Enterococcus faecalis ABC transporter, ATP-binding protein (EF_2394)

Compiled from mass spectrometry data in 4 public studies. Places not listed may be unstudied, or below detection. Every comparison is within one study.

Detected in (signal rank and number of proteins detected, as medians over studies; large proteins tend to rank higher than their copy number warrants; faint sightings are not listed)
- cultured cells  #460 of 1700 (2 studies, 280 to 650)

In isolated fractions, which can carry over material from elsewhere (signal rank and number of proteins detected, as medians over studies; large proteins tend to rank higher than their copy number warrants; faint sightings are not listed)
- cultured cells, soluble fraction  #410 of 1500 (1 study)

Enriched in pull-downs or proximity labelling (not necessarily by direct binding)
- probe A-PM-P2 50 µM vs DMSO [probe-labelled Enterococcus faecalis V583 cells, avidin pull-down]: quantified only in P2 50 µM (n=4)